## C18B2.3, Uncharacterized protein, Caenorhabditis elegans

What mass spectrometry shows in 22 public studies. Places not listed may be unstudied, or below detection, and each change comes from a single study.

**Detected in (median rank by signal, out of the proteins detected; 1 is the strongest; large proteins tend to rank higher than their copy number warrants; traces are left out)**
whole animal | rank 780 of 5000 (3 studies, 760 to 1200)
L4 larva | rank 580 of 1700 (1 study)
whole body | rank 1100 of 5100 (4 studies, 670 to 1400)
whole organism | rank 1000 of 4100 (6 studies, 520 to 1500)
whole worm | rank 620 of 1400 (1 study)
dauer larva | rank 1200 of 3100 (1 study)
young adult | rank 1800 of 5200 (2 studies, 1700 to 1900)
adult worm | rank 1200 of 2100 (1 study)
larva | rank 1600 of 3300 (1 study)

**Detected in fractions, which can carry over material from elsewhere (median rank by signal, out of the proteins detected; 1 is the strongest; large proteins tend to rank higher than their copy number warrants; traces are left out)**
whole animal, insoluble fraction | rank 470 of 3900 (1 study)
whole-animal lysate, insoluble fraction | rank 670 of 2700 (1 study)
whole animal, polysomes | rank 780 of 2900 (1 study)

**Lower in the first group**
single whole adult Caenorhabditis elegans worms | adult day 10 vs adult day 5 | 1.6x (n=10)
soluble fraction of lysate from non-synchronized hsp-17 deletion Caenorhabditis elegans heated at 37 °C | added Sip1 vs no added chaperone | 1.6x (n=4)
whole adult C. elegans worms | day 5 vs day 1 of adulthood, wild type | 2.3x (n=4)
whole adult C. elegans worms | day 15 vs day 1 of adulthood, wild type | 2.1x (n=4)

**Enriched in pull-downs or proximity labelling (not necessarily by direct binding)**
immunoprecipitates from wild-type Caenorhabditis elegans at day 5 of adulthood | anti-Lys48-linked polyubiquitin IP vs anti-FLAG control IP | 4x (n=3)
anti-GFP immunoprecipitates from Caenorhabditis elegans animals | ENDU-2::EGFP pull-down vs control pull-down | quantified only in ENDU-2 IP (n=2)